== Human plasma metabolites 2 hours after a mixed meal versus fasting, eating-schedule arm DP2 ==

Healthy adults completed two nine-day periods on a controlled diet in randomized order. In one period all meals fell within 08:00–14:00 (early time-restricted eating); in the other they fell within 08:00–20:00. Fasting and 2-hour post-meal plasma from a mixed-meal test on day six were analysed by targeted HILIC LC-MS in negative mode. This comparison uses arm DP2, which the source does not map to a schedule.

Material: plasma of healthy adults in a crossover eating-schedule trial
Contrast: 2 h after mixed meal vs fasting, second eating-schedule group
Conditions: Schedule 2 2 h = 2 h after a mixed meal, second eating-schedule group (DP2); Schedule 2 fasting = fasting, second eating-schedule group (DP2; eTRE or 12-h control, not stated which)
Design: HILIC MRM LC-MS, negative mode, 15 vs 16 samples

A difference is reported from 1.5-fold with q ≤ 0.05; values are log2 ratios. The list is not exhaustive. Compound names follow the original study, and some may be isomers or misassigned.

Of 68 compounds compared, 1 was higher and 6 lower in “Schedule 2 2 h” than in “Schedule 2 fasting”.

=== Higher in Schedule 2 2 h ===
name,log2_fold_change
Glycocholic acid,+1.7

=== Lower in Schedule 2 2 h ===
compound,log2_fold_change
3-Hydroxybutyric acid,-1.6
Malonic acid,-1.2
Hydroxypyruvic acid,-1.0
Uridine,-1.0
Uracil,-0.8
Biotin,-0.8

Glycocholate, a conjugated bile acid secreted with a meal, shows the largest rise. The ketone body 3-hydroxybutyrate shows the largest fall, reflecting insulin's suppression of fat oxidation after eating. Uridine, uracil, biotin, malonate and hydroxypyruvate are also lower.